# SGT1 homolog, MIS12 kinetochore complex assembly cochaperone L homeolog isoform X1 (sugt1.L), Xenopus laevis

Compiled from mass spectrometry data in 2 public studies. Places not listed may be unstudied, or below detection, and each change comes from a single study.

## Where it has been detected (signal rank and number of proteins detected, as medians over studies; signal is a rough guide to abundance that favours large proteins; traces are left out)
* oocytes | rank 2200 of 5100 (1 study)

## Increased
* dexamethasone (48 h) vs not induced [Xenopus laevis A6-MCI kidney epithelial cells (inducible Multicilin)]: 2.3-fold (n=3)
* dexamethasone (72 h) vs not induced [Xenopus laevis A6-MCI kidney epithelial cells (inducible Multicilin)]: 2.4-fold (n=3)